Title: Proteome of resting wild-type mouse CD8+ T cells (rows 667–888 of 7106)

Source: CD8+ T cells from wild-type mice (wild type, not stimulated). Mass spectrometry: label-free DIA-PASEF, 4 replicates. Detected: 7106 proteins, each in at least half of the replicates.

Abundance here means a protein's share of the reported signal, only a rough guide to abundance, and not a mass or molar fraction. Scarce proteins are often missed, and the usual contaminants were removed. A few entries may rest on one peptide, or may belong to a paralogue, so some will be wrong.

- Safb, Scaffold attachment factor B1 [320 ppm]
- Tubb6, Tubulin beta-6 chain [320 ppm]
- Acads, Short-chain specific acyl-CoA dehydrogenase, mitochondrial [320 ppm]
- Gnai3, Guanine nucleotide-binding protein G(i) subunit alpha-3 [320 ppm]
- Ppa1, Inorganic pyrophosphatase [320 ppm]
- Kbtbd11, Kelch repeat and BTB domain-containing protein 11 [320 ppm]
- Got1, Aspartate aminotransferase, cytoplasmic [320 ppm]
- Crlf3, Cytokine receptor-like factor 3 [320 ppm]
- Dnajc9, DnaJ homolog subfamily C member 9 [320 ppm]
- Ppid, Peptidyl-prolyl cis-trans isomerase D [320 ppm]
- Ilf2, Interleukin enhancer-binding factor 2 [320 ppm]
- Tmed2, Transmembrane emp24 domain-containing protein 2 [320 ppm]
- Capns1, Calpain small subunit 1 [320 ppm]
- Ass1, Argininosuccinate synthase [320 ppm]
- Eif3b, Eukaryotic translation initiation factor 3 subunit B [320 ppm]
- Ndufa2, NADH dehydrogenase [ubiquinone] 1 alpha subcomplex subunit 2 [320 ppm]
- Erap1, Endoplasmic reticulum aminopeptidase 1 [320 ppm]
- Stk10, Serine/threonine-protein kinase 10 [310 ppm]
- Hk1, Hexokinase-1 [310 ppm]
- Pak2, Serine/threonine-protein kinase PAK 2 [310 ppm]
- Psmd11, 26S proteasome non-ATPase regulatory subunit 11 [310 ppm]
- Nup210, Nuclear pore membrane glycoprotein 210 [310 ppm]
- Psmd3, 26S proteasome non-ATPase regulatory subunit 3 [310 ppm]
- Hm13, Signal peptide peptidase [310 ppm]
- Kars1, Lysine--tRNA ligase [310 ppm]
- Snrpb2, U2 small nuclear ribonucleoprotein B'' [310 ppm]
- Rigi, Antiviral innate immune response receptor RIG-I [310 ppm]
- Prpf8, Pre-mRNA-processing-splicing factor 8 [310 ppm]
- Csrp1, Cysteine and glycine-rich protein 1 [310 ppm]
- Ddx1, ATP-dependent RNA helicase DDX1 [310 ppm]
- Ebp, 3-beta-hydroxysteroid-Delta(8),Delta(7)-isomerase [310 ppm]
- Lzic, Protein LZIC [310 ppm]
- Psma2, Proteasome subunit alpha type-2 [310 ppm]
- Rps27l, Small ribosomal subunit protein eS27-like [310 ppm]
- Snrnp200, U5 small nuclear ribonucleoprotein 200 kDa helicase [310 ppm]
- Ssbp1, Single-stranded DNA-binding protein [310 ppm]
- Stat4, Signal transducer and activator of transcription [310 ppm]
- Cr1l, Complement component receptor 1-like protein [310 ppm]
- Ablim1, Actin-binding LIM protein 1 [310 ppm]
- Rab8a, Ras-related protein Rab-8A [310 ppm]
- Pdhb, Pyruvate dehydrogenase E1 component subunit beta, mitochondrial [310 ppm]
- Rab5c, Ras-related protein Rab-5C [300 ppm]
- Srrm1, Serine/arginine repetitive matrix protein 1 [300 ppm]
- Pdcd5, Programmed cell death protein 5 [300 ppm]
- Raver1, Ribonucleoprotein PTB-binding 1 [300 ppm]
- Gbp2, Guanylate-binding protein 2 [300 ppm]
- H2-Q7, H-2 class I histocompatibility antigen, Q7 alpha chain [300 ppm]
- Pycard, Apoptosis-associated speck-like protein containing a CARD [300 ppm]
- Sugt1, Protein SGT1 homolog [300 ppm]
- Fkbp4, Peptidyl-prolyl cis-trans isomerase FKBP4 [300 ppm]
- Mta2, Metastasis-associated protein MTA2 [300 ppm]
- Fnbp1, Formin-binding protein 1 [300 ppm]
- Ruvbl2, RuvB-like 2 [300 ppm]
- Psmc2, 26S proteasome regulatory subunit 7 [300 ppm]
- Ogdh, 2-oxoglutarate dehydrogenase complex component E1 [300 ppm]
- Acyp1, Acylphosphatase-1 [300 ppm]
- Eif2s2, Eukaryotic translation initiation factor 2 subunit 2 [300 ppm]
- Hsd11b1, 11-beta-hydroxysteroid dehydrogenase 1 [300 ppm]
- Rtcb, RNA-splicing ligase RtcB homolog [290 ppm]
- Prkar1a, cAMP-dependent protein kinase type I-alpha regulatory subunit [290 ppm]
- Tomm34, Mitochondrial import receptor subunit TOM34 [290 ppm]
- Arhgap1, Rho GTPase-activating protein 1 [290 ppm]
- Gbp9, Guanylate-binding protein 9 [290 ppm]
- Psmd2, 26S proteasome non-ATPase regulatory subunit 2 [290 ppm]
- Itgb2, Integrin beta-2 [290 ppm]
- Echs1, Enoyl-CoA hydratase, mitochondrial [290 ppm]
- Psmd6, 26S proteasome non-ATPase regulatory subunit 6 [290 ppm]
- Psmc5, 26S proteasome regulatory subunit 8 [290 ppm]
- Phf5a, PHD finger-like domain-containing protein 5A [290 ppm]
- Apoo, MICOS complex subunit Mic26 [290 ppm]
- Eloc, Elongin-C [290 ppm]
- Rab1b, Ras-related protein Rab-1B [290 ppm]
- Hprt1, Hypoxanthine-guanine phosphoribosyltransferase [290 ppm]
- Mat2a, S-adenosylmethionine synthase isoform type-2 [290 ppm]
- Ranbp1, Ran-specific GTPase-activating protein [290 ppm]
- Eif3g, Eukaryotic translation initiation factor 3 subunit G [290 ppm]
- Znf22, Zinc finger protein 22 [290 ppm]
- Mtco1, Cytochrome c oxidase subunit 1 [290 ppm]
- Cd247, T-cell surface glycoprotein CD3 zeta chain [290 ppm]
- Sfxn1, Sideroflexin-1 [290 ppm]
- Acad9, Complex I assembly factor ACAD9, mitochondrial [280 ppm]
- Uba2, SUMO-activating enzyme subunit 2 [280 ppm]
- Gspt1, Eukaryotic peptide chain release factor GTP-binding subunit ERF3A [280 ppm]
- Dynll1, Dynein light chain 1, cytoplasmic [280 ppm]
- Clta, Clathrin light chain A [280 ppm]
- Eif3d, Eukaryotic translation initiation factor 3 subunit D [280 ppm]
- Mthfd1l, Monofunctional C1-tetrahydrofolate synthase, mitochondrial [280 ppm]
- Pcmt1, Protein-L-isoaspartate(D-aspartate) O-methyltransferase [280 ppm]
- Supt5h, Transcription elongation factor SPT5 [280 ppm]
- Pml, Protein PML [280 ppm]
- Ppm1g, Protein phosphatase 1G [280 ppm]
- Fis1, Mitochondrial fission 1 protein [280 ppm]
- Cox5a, Cytochrome c oxidase subunit 5A, mitochondrial [280 ppm]
- Actl6a, Actin-like protein 6A [280 ppm]
- Cyb5a, Cytochrome b5 [280 ppm]
- Stk26, Serine/threonine-protein kinase 26 [280 ppm]
- Dpp3, Dipeptidyl peptidase 3 [280 ppm]
- Atp5mg, ATP synthase F(0) complex subunit g, mitochondrial [280 ppm]
- Immt, MICOS complex subunit Mic60 [280 ppm]
- Psmc1, 26S proteasome regulatory subunit 4 [280 ppm]
- Atp2a3, Calcium-transporting ATPase [280 ppm]
- Rpl38, Large ribosomal subunit protein eL38 [280 ppm]
- Vapa, Vesicle-associated membrane protein-associated protein A [280 ppm]
- Pym1, Partner of Y14 and mago [270 ppm]
- Lrpprc, Leucine-rich PPR motif-containing protein, mitochondrial [270 ppm]
- Vrk1, Serine/threonine-protein kinase VRK1 [270 ppm]
- Lsm8, U6 snRNA-associated Sm-like protein LSm8 [270 ppm]
- Dlst, Dihydrolipoyllysine-residue succinyltransferase component of 2-oxoglutarate dehydrogenase complex, mitochondrial [270 ppm]
- Rnps1, RNA-binding protein with serine-rich domain 1 [270 ppm]
- Psph, Phosphoserine phosphatase [270 ppm]
- Ndufv1, NADH dehydrogenase [ubiquinone] flavoprotein 1, mitochondrial [270 ppm]
- Blvra, Biliverdin reductase A [270 ppm]
- Serf2, Small EDRK-rich factor 2 [270 ppm]
- Eif3e, Eukaryotic translation initiation factor 3 subunit E [270 ppm]
- Gpx1, Glutathione peroxidase 1 [270 ppm]
- Ilf3, Interleukin enhancer binding factor 3 [270 ppm]
- Copb2, Coatomer subunit beta' [270 ppm]
- Parp1, Poly [ADP-ribose] polymerase [270 ppm]
- Dnm2, Dynamin-2 [270 ppm]
- Lypla1, Acyl-protein thioesterase 1 [270 ppm]
- Adsl, Adenylosuccinate lyase [270 ppm]
- Rdx, Radixin [270 ppm]
- Hnrnpr, Heterogeneous nuclear ribonucleoprotein R [270 ppm]
- Ap2b1, AP-2 complex subunit beta [270 ppm]
- Etfb, Electron transfer flavoprotein subunit beta [270 ppm]
- Crocc, Rootletin [270 ppm]
- Bptf, Bromodomain PHD finger transcription factor [270 ppm]
- Mrpl12, Large ribosomal subunit protein bL12m [270 ppm]
- Mlec, Malectin [270 ppm]
- Tpr, Nucleoprotein TPR [270 ppm]
- Arcn1, Coatomer subunit delta [270 ppm]
- Fmnl1, Formin-like protein 1 [270 ppm]
- Prps2, Ribose-phosphate pyrophosphokinase 2 [260 ppm]
- Ddx39a, ATP-dependent RNA helicase DDX39A [260 ppm]
- Sec61a1, Protein transport protein Sec61 subunit alpha isoform 1 [260 ppm]
- Rpn2, Dolichyl-diphosphooligosaccharide--protein glycosyltransferase subunit 2 [260 ppm]
- Eif1, Eukaryotic translation initiation factor 1 [260 ppm]
- Skp1, S-phase kinase-associated protein 1 [260 ppm]
- Sart3, Spliceosome associated factor 3, U4/U6 recycling protein [260 ppm]
- Nasp, Nuclear autoantigenic sperm protein [260 ppm]
- Spcs3, Signal peptidase complex subunit 3 [260 ppm]
- Ak2, Adenylate kinase 2, mitochondrial [260 ppm]
- Igtp, Immunity-related GTPase family M protein 3 [260 ppm]
- Ddost, Dolichyl-diphosphooligosaccharide--protein glycosyltransferase 48 kDa subunit [260 ppm]
- Sec11a, Signal peptidase complex catalytic subunit SEC11A [260 ppm]
- Sting1, Stimulator of interferon genes protein [260 ppm]
- Creb1, Cyclic AMP-responsive element-binding protein 1 [260 ppm]
- Zyx, Zyxin [260 ppm]
- Rars1, Arginine--tRNA ligase, cytoplasmic [260 ppm]
- Pnp, Purine nucleoside phosphorylase [260 ppm]
- Ola1, Obg-like ATPase 1 [260 ppm]
- Abce1, ATP-binding cassette sub-family E member 1 [260 ppm]
- Anxa7, Annexin A7 [260 ppm]
- Q9CRC3, UPF0235 protein C15orf40 homolog [260 ppm]
- Mndal, Myeloid nuclear differentiation antigen like [260 ppm]
- Glod4, Glyoxalase domain-containing protein 4 [260 ppm]
- Prpsap1, Phosphoribosyl pyrophosphate synthetase-associated protein 1 [260 ppm]
- Csk, Tyrosine-protein kinase CSK [250 ppm]
- Chd4, DNA helicase [250 ppm]
- Thumpd1, THUMP domain-containing protein 1 [250 ppm]
- G3bp1, Ras GTPase-activating protein-binding protein 1 [250 ppm]
- Ssr4, Translocon-associated protein subunit delta [250 ppm]
- Paics, Bifunctional phosphoribosylaminoimidazole carboxylase/phosphoribosylaminoimidazole succinocarboxamide synthetase [250 ppm]
- Sar1a, SAR1 gene homolog A (S. cerevisiae) [250 ppm]
- Pygb, Glycogen phosphorylase, brain form [250 ppm]
- Chchd3, MICOS complex subunit Mic19 [250 ppm]
- Pdia4, Protein disulfide-isomerase A4 [250 ppm]
- Prkcq, Protein kinase C theta type [250 ppm]
- Txnl1, Thioredoxin-like protein 1 [250 ppm]
- Rangap1, Ran GTPase-activating protein 1 [250 ppm]
- Coro1c, Coronin-1C [250 ppm]
- Ranbp3, Ran-binding protein 3 [250 ppm]
- Add3, Gamma-adducin [250 ppm]
- Bax, Apoptosis regulator BAX [250 ppm]
- Coro7, Coronin-7 [250 ppm]
- Rab7a, Ras-related protein Rab-7a [250 ppm]
- Gtpbp4, GTP-binding protein 4 [250 ppm]
- Csnk2b, Casein kinase II subunit beta [250 ppm]
- Cacybp, Calcyclin-binding protein [250 ppm]
- Lcp2, Lymphocyte cytosolic protein 2 [250 ppm]
- Smarca5, SWI/SNF-related matrix-associated actin-dependent regulator of chromatin subfamily A member 5 [250 ppm]
- Atp2a1, Sarcoplasmic/endoplasmic reticulum calcium ATPase 1 [250 ppm]
- Hsdl1, Inactive hydroxysteroid dehydrogenase-like protein 1 [250 ppm]
- Rpl37, Large ribosomal subunit protein eL37 [250 ppm]
- Flnc, Filamin-C [250 ppm]
- Q9D937, Uncharacterized protein C11orf98 homolog [250 ppm]
- Actr1a, Alpha-centractin [250 ppm]
- Rplp1, Large ribosomal subunit protein P1 [250 ppm]
- Ybx3, Y-box-binding protein 3 [250 ppm]
- Atp5mj, ATP synthase F(0) complex subunit j, mitochondrial [250 ppm]
- Selenoh, Selenoprotein H [250 ppm]
- Cd8b, T-cell surface glycoprotein CD8 beta chain [250 ppm]
- Uggt1, UDP-glucose:glycoprotein glucosyltransferase 1 [250 ppm]
- 2210010C04Rik, RIKEN cDNA 2210010C04 gene [250 ppm]
- Nipsnap1, Protein NipSnap homolog 1 [250 ppm]
- Sec22b, Vesicle-trafficking protein SEC22b [250 ppm]
- Nipsnap2, Glioblastoma amplified sequence [240 ppm]
- Slc25a11, Mitochondrial 2-oxoglutarate/malate carrier protein [240 ppm]
- Fh, Fumarate hydratase, mitochondrial [240 ppm]
- Rab2a, Ras-related protein Rab-2A [240 ppm]
- Ahsa1, Activator of 90 kDa heat shock protein ATPase homolog 1 [240 ppm]
- Zbp1, Z-DNA-binding protein 1 [240 ppm]
- Stat5a, Signal transducer and activator of transcription 5A [240 ppm]
- Grk2, Beta-adrenergic receptor kinase 1 [240 ppm]
- Otub1, Ubiquitin thioesterase OTUB1 [240 ppm]
- Atp5f1e, ATP synthase F(1) complex subunit epsilon, mitochondrial [240 ppm]
- Smu1, WD40 repeat-containing protein SMU1 [240 ppm]
- Tmx1, Thioredoxin-related transmembrane protein 1 [240 ppm]
- Cbx5, Chromobox protein homolog 5 [240 ppm]
- Srsf10, Serine/arginine-rich splicing factor 10 [240 ppm]
- Cstf2, Cleavage stimulation factor subunit 2 [240 ppm]
- Pfdn2, Prefoldin subunit 2 [240 ppm]
- Tfam, Transcription factor A, mitochondrial [240 ppm]
- Rpl22l1, Ribosomal protein eL22-like 1 [240 ppm]
- Pdha1, Pyruvate dehydrogenase E1 component subunit alpha, somatic form, mitochondrial [240 ppm]
- Sf3b4, Splicing factor 3B subunit 4 [240 ppm]
- Cd3e, T-cell surface glycoprotein CD3 epsilon chain [240 ppm]
- Ehd3, EH domain-containing protein 3 [240 ppm]
- G6pdx, Glucose-6-phosphate 1-dehydrogenase X [240 ppm]
- Smarca4, SWI/SNF-related matrix-associated actin-dependent regulator of chromatin subfamily A member 4 [240 ppm]
- Caprin1, Caprin-1 [240 ppm]
- Wipf1, WAS/WASL-interacting protein family member 1 [240 ppm]